# PC 20:5_16:0

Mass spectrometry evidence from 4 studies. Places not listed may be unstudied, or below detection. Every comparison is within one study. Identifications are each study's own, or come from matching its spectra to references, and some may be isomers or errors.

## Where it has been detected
* U2OS cells (Homo sapiens) — 1 study
* blood serum (Mus musculus) — 1 study
* liver (Mus musculus) — 1 study
* brain (Mus musculus) — 1 study
* CD8+ T cells (Mus musculus) — 1 study

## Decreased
* low-fiber purified diet vs chow, both with anti-PD-1 [serum of female C57BL/6J mice bearing subcutaneous tumors]: 3.2-fold (n=8)
* dimerizer (24 h) vs untreated [human U2OS osteosarcoma cells expressing Dmr-PERK]: 1.6-fold (n=3)